== Glycine dehydrogenase (decarboxylating) (gcvP), Rhizobium favelukesii ==

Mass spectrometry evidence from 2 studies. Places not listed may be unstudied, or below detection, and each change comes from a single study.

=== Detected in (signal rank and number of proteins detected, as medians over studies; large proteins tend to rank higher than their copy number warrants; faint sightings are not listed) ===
  cultured cells  rank 370 of 3300 (1 study)

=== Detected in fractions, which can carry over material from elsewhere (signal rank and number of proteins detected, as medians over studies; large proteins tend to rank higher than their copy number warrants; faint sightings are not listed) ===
  cultured cells, cytosol  rank 100 of 1800 (1 study)
  cultured cells, membranes  rank 620 of 2800 (1 study)